**SIL1 – SIL1 nucleotide exchange factor, Chlorocebus sabaeus [A0A0D9RKX0]**

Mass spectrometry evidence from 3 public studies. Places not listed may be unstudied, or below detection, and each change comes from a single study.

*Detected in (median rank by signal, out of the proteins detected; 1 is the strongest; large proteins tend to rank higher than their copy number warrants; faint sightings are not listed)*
* Vero E6 cells (Chlorocebus sabaeus with Severe acute respiratory syndrome coronavirus 2); no. 2900 of 4300 (1 study)
* Vero E6 cells; no. 4200 of 6100 (1 study)
* COS-7 cells; no. 5400 of 7900 (1 study)